**OASL (2'-5'-oligoadenylate synthase-like protein), Homo sapiens**

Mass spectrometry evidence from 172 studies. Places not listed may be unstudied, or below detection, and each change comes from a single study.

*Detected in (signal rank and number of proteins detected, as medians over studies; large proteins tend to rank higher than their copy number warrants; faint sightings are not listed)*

  kidney tubules: no. 450 of 5000 (1 study)
  OVCAR-8 cells: no. 540 of 6000 (1 study)
  MCF7-TR cells: no. 470 of 3100 (1 study)
  THP-1 cells (Homo sapiens with Mycobacterium marinum): no. 540 of 3100 (1 study)
  stratum corneum: no. 640 of 3500 (1 study)
  tumor pericytes: no. 840 of 5600 (1 study)
  pancreatic ductal adenocarcinoma cells: no. 480 of 1400 (1 study)
  HFF-1 cells (Homo sapiens with Human betaherpesvirus 5): no. 950 of 5100 (1 study)
  urothelial tumoroids: no. 890 of 3800 (1 study)
  choroid plexus organoids: no. 1200 of 6300 (1 study)
  CD8+ CAR-T cells: no. 1200 of 6400 (1 study)
  LM3 cells: no. 1200 of 5300 (1 study)
  A549 cells (Homo sapiens with Influenza A virus): no. 1200 of 5600 (3 studies, 1100 to 1800)
  Panc 10.05 cells: no. 1200 of 5500 (1 study)
  SCaBER cells: no. 1300 of 5400 (1 study)
  fibroblasts (Homo sapiens with Human betaherpesvirus 5): no. 1600 of 6900 (1 study)
  urothelial tumor cells: no. 1300 of 3700 (1 study)
  NB4 cells: no. 1300 of 3800 (1 study)
  pancreatic cancer cells: no. 1400 of 4000 (1 study)
  SCC-25 cells: no. 1300 of 3300 (1 study)
  monocyte-derived macrophages: no. 1400 of 3400 (3 studies, 1200 to 1800)
  RPMI 8226 cells: no. 1600 of 4900 (1 study)
  pericytes: no. 1900 of 6500 (1 study)
  HPAF-II cells: no. 1300 of 2700 (3 studies, 1200 to 1600)
  RD cells: no. 2200 of 7700 (2 studies, 2200 to 2300)
  pericytes (Homo sapiens with Severe acute respiratory syndrome coronavirus 2): no. 2100 of 6500 (1 study)
  SW1990 cells: no. 2200 of 7000 (1 study)
  umbilical vein endothelial cells: no. 2200 of 6500 (1 study)
  HFFF2 cells (Homo sapiens with Human betaherpesvirus 5): no. 2300 of 6800 (1 study)
  breast tumor: no. 2100 of 5400 (2 studies, 1100 to 3100)
  A549 cells (Homo sapiens with Influenza B virus): no. 2100 of 5300 (1 study)
  BxPC-3 cells: no. 1400 of 2400 (1 study)
  T cells: no. 2100 of 5100 (3 studies, 2000 to 3000)
  pericytes (Homo sapiens with Human immunodeficiency virus 1 with Severe acute respiratory syndrome coronavirus 2): no. 2300 of 6500 (1 study)
  HT-29 cells: no. 2300 of 6400 (4 studies, 2000 to 4300)
  PL45 cells: no. 1500 of 2500 (1 study)
  monocytes (Homo sapiens with Zika virus): no. 1600 of 2800 (1 study)
  monocytes: no. 1600 of 2800 (1 study)
  AGS cells: no. 2200 of 5300 (3 studies, 2100 to 2900)
  THP-1 macrophages: no. 2200 of 5100 (2 studies, 1500 to 3000)
  Calu-3 cells (Homo sapiens with Severe acute respiratory syndrome coronavirus 2): no. 2700 of 7500 (2 studies, 2400 to 3000)
  SU.86.86 cells: no. 2900 of 7900 (1 study)
  fibroblasts: no. 2800 of 7600 (1 study)
  iPSC-derived macrophages: no. 2800 of 7200 (2 studies, 1400 to 4200)
  OECM-1 cells: no. 2700 of 6700 (1 study)
  LS1034 cells: no. 3000 of 7900 (1 study)
  keratinocytes: no. 2200 of 4200 (2 studies)
  HPAC cells: no. 2300 of 4300 (2 studies, 1500 to 3100)
  BT-549 cells: no. 3000 of 7000 (1 study)
  bronchoalveolar lavage fluid: no. 2500 of 4600 (1 study)
  DAOY cells: no. 2800 of 5900 (2 studies, 2400 to 3200)
  BT40 cells: no. 2600 of 4600 (1 study)
  MIA PaCa-2 cells: no. 2900 of 5900 (2 studies, 2400 to 3500)
  JSQ-3 cells: no. 2200 of 3300 (1 study)
  astrocytes (Homo sapiens with Severe acute respiratory syndrome coronavirus 2): no. 3000 of 5600 (1 study)
  HaCaT cells: no. 3800 of 9000 (2 studies, 3400 to 4200)
  A431 cells: no. 3600 of 8000 (2 studies, 2300 to 4900)
  OCI-Ly1 cells: no. 3600 of 7900 (1 study)
  DKFZ-BT66 cells: no. 3100 of 5700 (1 study)
  HFFF-TERT fibroblasts (Homo sapiens with human cytomegalovirus): no. 3100 of 5800 (1 study)
  astrocytes (Homo sapiens with Human immunodeficiency virus 1 with Severe acute respiratory syndrome coronavirus 2): no. 3100 of 5600 (1 study)
  SCC13 cells: no. 2800 of 4400 (1 study)
  CD4+ CAR-T cells: no. 3100 of 5100 (1 study)
  hCMEC/D3 cells: no. 3300 of 5500 (2 studies, 1900 to 4600)
  HaCaT cells (Homo sapiens with Human alphaherpesvirus 1): no. 3600 of 6600 (1 study)
  AsPC-1 cells: no. 3600 of 6700 (1 study)
  SUM159PT cells: no. 3200 of 5300 (1 study)
  PNT1A cells: no. 3200 of 5300 (1 study)
  T47D cells: no. 3200 of 5200 (2 studies, 2500 to 4000)
  THP-1 cells (Homo sapiens with Semliki Forest virus): no. 3200 of 4900 (1 study)
  transplanted colon organoids: no. 3100 of 4700 (1 study)
  N/TERT-1 keratinocytes: no. 3800 of 6900 (1 study)
  fibroblasts (Homo sapiens with human cytomegalovirus): no. 3700 of 6600 (1 study)
  CD4+CCR6+ T cells: no. 3300 of 5000 (1 study)
  MDA-MB-468 cells: no. 3800 of 6700 (1 study)
  memory T cells: no. 3500 of 5500 (1 study)
  U-87 MG cells: no. 4200 of 7900 (2 studies, 3700 to 4600)
  MDA-MB-231 cells: no. 3800 of 6400 (9 studies, middle half 3100 to 4100)
  CD4+ T cells: no. 4200 of 7700 (2 studies, 4200 to 4300)
  astrocytes: no. 3600 of 5600 (1 study)
  head and neck squamous cell carcinoma tumor: no. 4700 of 9200 (1 study)
  lung tumor: no. 4100 of 6800 (2 studies, 3800 to 4300)
  MCF-7 cells: no. 4300 of 7700 (4 studies, 3900 to 6000)
  U2OS cells: no. 4800 of 9300 (2 studies, 3900 to 5700)
  peripheral blood mononuclear cells: no. 3900 of 5900 (1 study)
  NCI-H1975 cells: no. 4700 of 7900 (1 study)
  skin organoid epidermis: no. 4600 of 7100 (1 study)
  MCF7 and T47D cells: no. 4800 of 7400 (1 study)
  lung: no. 5500 of 9800 (2 studies)
  mesenchymal stem cells: no. 4400 of 6300 (1 study)
  HFFF-TERT fibroblasts (Homo sapiens with Human betaherpesvirus 5): no. 4900 of 7800 (1 study)
  PC-3 cells: no. 5200 of 8300 (2 studies, 5000 to 5300)
  lymphoma cell lines: no. 5400 of 9100 (1 study)
  ovarian tumor: no. 4900 of 7300 (1 study)
  PSN1 cells: no. 5500 of 8900 (1 study)
  pancreatic tumor: no. 5500 of 8200 (2 studies, 5100 to 5800)
  PANC-1 cells: no. 5900 of 8600 (1 study)
  LS180 cells: no. 7100 of 11000 (1 study)

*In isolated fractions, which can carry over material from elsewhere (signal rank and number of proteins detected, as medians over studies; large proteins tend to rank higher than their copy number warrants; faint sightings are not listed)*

  fibroblasts, organelles (Homo sapiens with Murine respirovirus): no. 640 of 6700 (1 study)
  fibroblasts, nucleus (Homo sapiens with Murine respirovirus): no. 1700 of 6600 (1 study)
  fibroblasts, cytosol (Homo sapiens with Murine respirovirus): no. 1700 of 5900 (1 study)

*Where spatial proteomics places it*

  nucleus: U2OS cells, NCI-H1568 cells, NCI-H1975 cells, NCI-H2009 cells, MRC-5 cells

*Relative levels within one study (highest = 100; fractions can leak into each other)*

  upper aerodigestive tract cancer cell lines 100, pleura cancer cell lines 77, urinary tract cancer cells 43, pancreas cancer cell lines 35, down to liver cancer cell lines 5
  HCC1937 cells 100, HCC1187 cells 31, HCC70 cells 31, BT-549 cells 25, down to LCC2 cells 13
  HCC38 cells 100, MDA-MB-157 cells 18, SUM149PT cells 14, HCC1143 cells 14, down to CAL-51 cells 10
  HCC1937 cells 100, MDA-MB-231 cells 36, BT-549 cells 19, HCC1599 cells 18, down to SUM185PE cells 15
  TALL-104 cells 100, CCRF-SB cells 61, COG-LL-356h cells 58, MOLT-16 cells 39, down to COG-LL-317 cells 3
  SU.86.86 cells 100
  CAL-33 cells 100, SK-N-AS cells 17, Jurkat cells 10, HEK293T cells 7
  Panc 10.05 cells 100, SW1990 cells 47, HPAC cells 27, AsPC-1 cells 19, down to MIA PaCa-2 cells 2

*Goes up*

  NS1 G184R vs NS1 G184 virus (F103/M106 background), in human A549 cells: 20-fold (n=6)
  NS1 G184R vs NS1 G184 virus (dsRNA-binding mutant, F103/M106 background), in human A549 cells: 48-fold (n=6)
  influenza A virus infection (18 h) vs mock, in human A549 cells: 12-fold (n=3)
  wild-type IFN-beta 10x vs mock, in human A549 lung epithelial cells carrying an ISG15-promoter Renilla reporter (AIR cells): quantified only in WT IFNb 10x (n=3)
  IFN-beta deltaS13 1x vs mock, in human A549 lung epithelial cells carrying an ISG15-promoter Renilla reporter (AIR cells): quantified only in dS13 IFNb 1x (n=3)
  IFN-beta deltaS13 10x vs mock, in human A549 lung epithelial cells carrying an ISG15-promoter Renilla reporter (AIR cells): quantified only in dS13 IFNb 10x (n=3)
  IFN-beta deltaS13 vs wild-type IFN-beta, both at 1x dose, in human A549 lung epithelial cells carrying an ISG15-promoter Renilla reporter (AIR cells): 5.1-fold (n=3)
  nsp15 H235A EndoU mutant vs wild-type SARS-CoV-2 (72 h), in human stem cell-derived lung alveolar type II epithelial cells: 4.5-fold (n=3)
  nsp15 K290A EndoU mutant vs wild-type SARS-CoV-2 (72 h), in human stem cell-derived lung alveolar type II epithelial cells: 5.7-fold (n=3)
  TGS1 knockdown vs control shRNA, in human acute myeloid leukaemia cells: 3.5-fold (n=3)
  SARS-CoV-2 infection vs mock, in primary human brain astrocytes cultured from healthy cortical tissue: 1.7-fold (n=3)
  EBV infection (2 days) vs uninfected, in primary B cells isolated from human peripheral blood and cultured: 7.3-fold (n=3)
  EBV infection (4 days) vs uninfected, in primary B cells isolated from human peripheral blood and cultured: 9.7-fold (n=3)
  EBV infection (7 days) vs uninfected, in primary B cells isolated from human peripheral blood and cultured: 9-fold (n=3)
  EBV infection (14 days) vs uninfected, in primary B cells isolated from human peripheral blood and cultured: 6.9-fold (n=3)
  EBV infection (28 days) vs uninfected, in primary B cells isolated from human peripheral blood and cultured: 7.7-fold (n=3)
  KIF3A knockdown vs control siRNA, in human BT-12 atypical teratoid/rhabdoid tumor cells: 4.4-fold (n=4)
  RS-35d (20 µM, 24 h) vs DMSO vehicle, in human BxPC-3 pancreatic ductal adenocarcinoma cells: 27-fold (n=3)
  SARS-CoV-2 infection (24 h) vs mock, in human Caco-2 cells: 1.4-fold (n=3)
  SARS-CoV-2 infection (24 h) vs mock, in human Calu-3 cells: 1.4-fold (n=3)
  ancestral SARS-CoV-2 (3 days) vs UV-inactivated ancestral virus, in human Calu-3 lung adenocarcinoma cells: 3.1-fold (n=3)
  ancestral SARS-CoV-2 (3 days) vs not infected, in human Calu-3 lung adenocarcinoma cells: 3.1-fold (n=3)
  alpha variant SARS-CoV-2 (3 days) vs not infected, in human Calu-3 lung adenocarcinoma cells: 3-fold (n=3)
  ancestral SARS-CoV-2 (7 days) vs UV-inactivated ancestral virus, in human Calu-3 lung adenocarcinoma cells: 2.4-fold (n=3); this study has 2 more such comparisons
  interferon gamma vs untreated, in cultured human cardiac endothelial cells: quantified only in Cardiac IFNγ (n=3)
  100 U interferon-beta vs vehicle at time point 6, in primary human CD4 T cells: 3.2-fold (n=4)
  1000 U interferon-beta vs vehicle at time point 6, in primary human CD4 T cells: 3.3-fold (n=4)
  100 U interferon-beta vs vehicle at time point 7, in primary human CD4 T cells: 10-fold (n=4)
  1000 U interferon-beta vs vehicle at time point 7, in primary human CD4 T cells: 9.8-fold (n=4)
  Torin plus CK2 inhibitor vs Torin alone, in cultured human cells (FamC set): 1.6-fold (n=4)
  STM METTL3 inhibitor vs DMSO, in cultured human cells: 1.8-fold (n=4)
  LIN28B siRNA vs non-targeting control siRNA, in human Daoy medulloblastoma cells: 1.8-fold (n=3)
  rosiglitazone vs solvent control, in adipocytes differentiated in culture from stromal vascular fraction cells of human subcutaneous adipose tissue: quantified only in rosiglitazone (n=7)
  DRESS vs healthy skin, in pan-cytokeratin-positive keratinocytes laser-microdissected from FFPE skin biopsies of people: quantified only in DRESS (n=5)
  toxic epidermal necrolysis vs healthy skin, in pan-cytokeratin-positive keratinocytes laser-microdissected from FFPE skin biopsies of people: quantified only in TEN (n=5)
  neoplastic parenchyma vs histologically healthy acinar parenchyma, in microdissected parenchymal regions of pancreas from pancreatic ductal adenocarcinoma patients: 2.7-fold (n=9)
  invasive carcinoma vs FOXJ1-negative epithelium, in laser-microdissected epithelial cells from human fallopian tube lesions and high-grade serous carcinoma: 2.4-fold (n=6)
  Sendai virus infection vs uninfected, in subcellular fractions of human fibroblast cells: 6.1-fold (n=3)
  Sendai virus (4 h) vs uninfected, in human fibroblast cells: 2.2-fold (n=2)
  Sendai virus (6 h) vs uninfected, in human fibroblast cells: 9.9-fold (n=2)
  Sendai virus (8 h) vs uninfected, in human fibroblast cells: 29-fold (n=2)
  HSV-1 infection 36 h vs 0 h, in human gingival fibroblasts cultured in vitro: 13-fold (n=3)
  HSV-1 infection 48 h vs 0 h, in human gingival fibroblasts cultured in vitro: 11-fold (n=3)
  HSV-1 infection 72 h vs 0 h, in human gingival fibroblasts cultured in vitro: 11-fold (n=3)
  5 µM FRB44 vs untreated, in patient-derived GNS166 glioma stem cells cultured as adherent neural stem cell cultures: 2.3-fold (n=4)
  5 µM FRB56 vs untreated, in patient-derived GNS166 glioma stem cells cultured as adherent neural stem cell cultures: 2.8-fold (n=4)
  HCMV infection (48 h) vs mock, in wild-type cells, in human HFF-1 foreskin fibroblasts: quantified only in WT HCMV 48h (n=4)
  HCMV infection (72 h) vs mock, in ZAP knockout cells, in human HFF-1 foreskin fibroblasts: quantified only in KO HCMV 72h (n=4)
  MVA infection (4 h) vs mock-infected, in human HFFF-TERT telomerase-immortalised foreskin fibroblasts: 2-fold (n=2)
  MVA infection (8 h) vs mock-infected, in human HFFF-TERT telomerase-immortalised foreskin fibroblasts: 2.3-fold (n=2)
  MVA infection (12 h) vs mock-infected, in human HFFF-TERT telomerase-immortalised foreskin fibroblasts: 2.3-fold (n=2)
  MVA infection (18 h) vs mock-infected, in human HFFF-TERT telomerase-immortalised foreskin fibroblasts: 3.1-fold (n=2); this study has 2 more such comparisons
  PHD2 and GSTP1 double knockout vs control, in human HT29 colorectal cancer cells: 3.6-fold (n=3)
  day 17 of differentiation vs day 0, in human induced pluripotent stem cells differentiated into keratinocytes in culture: quantified only in Day 17 (n=5)
  passage 0 vs day 17 of differentiation, in human induced pluripotent stem cells differentiated into keratinocytes in culture: 4.1-fold (n=5)
  LPS (6 h) vs unstimulated, in human iPSC-derived macrophages (KOLF2 line) differentiated in culture: 6.2-fold (n=3)
  LPS (24 h) vs unstimulated, in human iPSC-derived macrophages (KOLF2 line) differentiated in culture: 4.2-fold (n=3)
  basal-out suspension culture vs Matrigel culture, both in differentiation medium for 6 days, in human jejunal enteroids derived from adult stem cells: 6.8-fold (n=4)
  CTL019 CAR-T cells (3 days) vs no CAR-T cells, non-targeting control, in human JeKo-1 mantle cell lymphoma cells with CRISPR activation: 5-fold (n=3)
  erdafitinib-resistant vs parental, in human JMSU1 bladder cancer cells: 2.4-fold (n=3)
  palbociclib (7 days) vs DMSO, in serum-containing medium, in human MDA-MB-231 breast cancer cells: 1.4-fold (n=2)
  IFN-γ (48 h) vs no IFN-γ, both with PTP4A1 siRNA, in human NCI-H1944 lung adenocarcinoma cells: 1.3-fold (n=3)
  HPV8 E7 expression vs empty vector, in human N/TERT keratinocytes grown on fibronectin-coated dishes for 96 h: 3-fold (n=6)
  ATG9A knockout vs sgGAL4 control, in human OVCAR-8 ovarian cancer cells: 3.2-fold (n=3)
  sotorasib plus JWJ-01-306 vs sotorasib alone (3 days), in human pancreatic ductal adenocarcinoma cells: 1.6-fold (n=3)
  sotorasib plus JWJ-01-306 vs sotorasib alone (5 days), in human pancreatic ductal adenocarcinoma cells: 3.5-fold (n=3)
  500 nM brequinar (7 days) vs DMSO, in human PaTu-8902 pancreatic cancer cells: 3.5-fold (n=3)
  5 uM brequinar (7 days) vs DMSO, in human PaTu-8902 pancreatic cancer cells: 1.4-fold (n=3)
  long-term zinc treatment vs untreated, in human PC-3 prostate cancer cells: 7.4-fold (n=3)
  rosiglitazone vs DMSO (4 days), in in vitro differentiated human SGBS adipocytes: 9.3-fold (n=4)
  10 µM TBBPS vs DMSO (4 days), in in vitro differentiated human SGBS adipocytes: 3.8-fold (n=4)
  10 µM TCBPS vs DMSO (4 days), in in vitro differentiated human SGBS adipocytes: 2.4-fold (n=4)
  rosiglitazone vs DMSO (8 days), in in vitro differentiated human SGBS adipocytes: 21-fold (n=3); this study has 3 more such comparisons
  500 nM decitabine vs untreated, in human SKOV3-IP1 ovarian cancer cells: quantified only in decitabine (n=3)
  hypoxia vs normoxia, both at pH 6.4, in human SW1222 colorectal cancer cells: 2.6-fold (n=3)
  acidic pH 6.4 vs pH 7.4, both in hypoxia, in human SW1222 colorectal cancer cells: 2.3-fold (n=3)
  Semliki Forest virus infection vs mock, in human THP-1 cells: quantified only in SFV infected (n=4)
  interferon alpha (10 ng/mL, 16 h) vs untreated, in human THP-1 monocytic cells: 2.7-fold (n=3)
  40 nM bis-HTE-dd-cGAMP for 18 h vs untreated, in human THP-1 monocytic cells: 20-fold (n=4)
  MVA infection (12 h) vs mock-infected (12 h), in PMA-differentiated human THP-1 macrophages: 2.7-fold (n=2)
  MVA infection with cytosine arabinoside (12 h) vs mock-infected (12 h), in PMA-differentiated human THP-1 macrophages: 3.4-fold (n=2)
  heat-inactivated MVA (12 h) vs mock-infected (12 h), in PMA-differentiated human THP-1 macrophages: 14-fold (n=2)
  LPS + IFNγ (48 h) vs PBS control, in PMA-differentiated human THP-1 macrophages: 15-fold (n=4)
  tRNALeu(TAA) transfection vs no tRNA, both with 100 nM camptothecin, in human TOV-112D ovarian cancer cells treated with transfection reagent: quantified only in CPT + tRNALeu (n=3)
  32 °C vs 37 °C in non-silencing control cells, in human U-2 OS osteosarcoma cells: quantified only in control 32 °C (n=4)

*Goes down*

  22Rv1 prostate cancer cells vs benign RWPE-1 cells, both in MEM, in human 22Rv1 prostate cancer cells vs human RWPE-1 benign prostate epithelial cells: quantified only in RWPE-1 MEM (n=3)
  ITM2B knockdown vs control, in migrasomes purified from human 786-O renal carcinoma cells: 1.8-fold (n=3)
  gefitinib-resistant HCC827/GR vs parental HCC827, in human HCC827 lung adenocarcinoma cells: quantified only in HCC827 parental (n=3)
  25 µM mitragynine (24 h) vs DMSO vehicle, in human HT-29 colorectal adenocarcinoma cells: 1.5-fold (n=5)
  PUM2 siRNA vs non-targeting siRNA, in human KGN granulosa tumor cells: 2.9-fold (n=3)
  LNCaP prostate cancer cells vs benign RWPE-1 cells, both in MEM, in human LNCaP prostate cancer cells vs human RWPE-1 benign prostate epithelial cells: quantified only in RWPE-1 MEM (n=3)
  PLXNB2 siRNA knockdown vs control siRNA, both as clusters, in human MDA-MB-231 breast cancer cells: 2.3-fold (n=3)
  M2a (M-CSF, then IL-4 and IL-13) vs M1 (GM-CSF, then LPS and IFN-γ), in primary human monocyte-derived macrophages differentiated in vitro from blood CD14+ monocytes: quantified only in M1 (n=4)
  M2c (M-CSF, then IL-10) vs M1 (GM-CSF, then LPS and IFN-γ), in primary human monocyte-derived macrophages differentiated in vitro from blood CD14+ monocytes: quantified only in M1 (n=4)
  RMC-7977 (24 h) vs DMSO, in human PANC-1 pancreatic cancer cells: 1.7-fold (n=3)
  RMC-7977 (168 h) vs DMSO, in human PANC-1 pancreatic cancer cells: 1.7-fold (n=3)
  sotorasib (5 days) vs DMSO, in human pancreatic ductal adenocarcinoma cells: 2.6-fold (n=3)
  STAU1 knockdown vs control, in human RD embryonal rhabdomyosarcoma cells: 14-fold (n=3)
  MZ1-resistant vs parental, in human SUM159 breast cancer cells: 1.6-fold (n=4)
  GPX1 shRNA knockdown vs non-targeting control shRNA, in human T-5H-FC#1 myxoid liposarcoma model cells transduced with lentiviral shRNA, grown as adherent monolayer cultures: 1.7-fold (n=3)
  2-bromopalmitate vs DMSO vehicle, in PMA-differentiated human THP-1 macrophages stimulated with LPS and IFNγ for 3 h: 2.2-fold (n=3)
  CPSF6 knockdown vs non-silencing control, both at 32 °C, in human U-2 OS osteosarcoma cells: quantified only in control 32 °C (n=4)
  EL133 vs DMSO, in human U2OS cells: 1.8-fold (n=4)
  Bardoxolone vs DMSO, in human U2OS cells: 2.3-fold (n=4)
  TBXT-inhibiting DARPin D4 vs control DARPin E3_5, both with non-targeting sgRNA, in human UM-Chor1 chordoma cells expressing Cas9: 5.1-fold (n=3)
  TBXT-inhibiting DARPin D4 vs control DARPin E3_5, both with IGFBP3 knockout, in human UM-Chor1 chordoma cells expressing Cas9: 2.5-fold (n=3)

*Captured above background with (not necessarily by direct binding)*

  HA-ATL3 pull-down vs HA tag alone, mock-infected, in anti-HA pull-downs from human A549 cells constitutively expressing HA-tagged proteins: quantified only in ATL3 mock (n=4)
  mutant GFP-ELOF1 pull-down vs GFP alone, untreated, in GFP pull-downs from chromatin-enriched fractions of human cells: quantified only in ELOF1 mutant (n=4)
  mutant GFP-ELOF1 pull-down vs GFP alone, after UV, in GFP pull-downs from chromatin-enriched fractions of human cells: quantified only in ELOF1 mutant UV (n=4)
  anti-ADAR1 IP vs IgG IP, in anti-ADAR1 pull-downs from human Flp-In T-REx 293 cells vs anti-IgG pull-downs from human Flp-In T-REx 293 cells: 4.9-fold (n=6)
  His6-Max pull-down vs His6-GFP control pull-down, in His6-tagged bait pull-downs on m-IMAC columns from human MCF-7 cell lysate: 3.2-fold (n=3, technical repeats)
  ORF57::mCherry pull-down vs mCherry alone, untreated, in anti-RFP pull-downs from human SH-SY5Y cells expressing ORF57::mCherry vs anti-RFP pull-downs from human SH-SY5Y cells expressing mCherry: quantified only in ORF57 (n=4)
  ORF57::mCherry pull-down vs mCherry alone, both with 300 µM sodium arsenite for 90 min, in anti-RFP pull-downs from human SH-SY5Y cells expressing ORF57::mCherry vs anti-RFP pull-downs from human SH-SY5Y cells expressing mCherry: quantified only in ORF57 arsenite (n=4)

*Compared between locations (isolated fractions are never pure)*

  immune-enriched vs tumor-enriched cellular neighborhood, in archival FFPE triple-negative breast cancer tissue, laser-microdissected cellular neighborhoods: 1.7-fold lower (n=4)
  SCC-25 cells vs HSC-6 cells, in Homo sapiens: 6.8-fold higher (n=3)